Metabolites identified in human intestinal biopsies from people with inflammatory bowel disease

Intestinal biopsies taken from people with inflammatory bowel disease, the group of chronic gut inflammatory conditions that includes Crohn's disease and ulcerative colitis, were profiled by untargeted reversed-phase liquid chromatography-tandem mass spectrometry in positive and negative ion modes. Compounds were named by matching their fragmentation spectra to reference libraries, so the list favours well-characterised small molecules and misses much of the tissue metabolome.

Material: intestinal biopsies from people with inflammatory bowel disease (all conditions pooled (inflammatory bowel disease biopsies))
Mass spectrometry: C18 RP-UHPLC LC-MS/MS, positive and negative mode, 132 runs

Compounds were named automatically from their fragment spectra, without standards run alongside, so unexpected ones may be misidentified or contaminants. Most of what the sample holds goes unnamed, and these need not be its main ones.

Tryptophan — found in 93 of 132 runs
Tyrosine — found in 83 of 132 runs
Phenylalanine — found in 45 of 132 runs
Glycerophosphocholine — found in 21 of 132 runs
Kynurenine — found in 17 of 132 runs
Phosphocholine — found in 17 of 132 runs
N6-Succinyladenosine — found in 12 of 132 runs
Nicotinamide — found in 12 of 132 runs

The aromatic amino acids tryptophan, tyrosine and phenylalanine were the most frequently identified. Kynurenine, the first stable product of tryptophan breakdown by IDO/TDO enzymes, was also identified, as were glycerophosphocholine and phosphocholine, intermediates of membrane phosphatidylcholine turnover.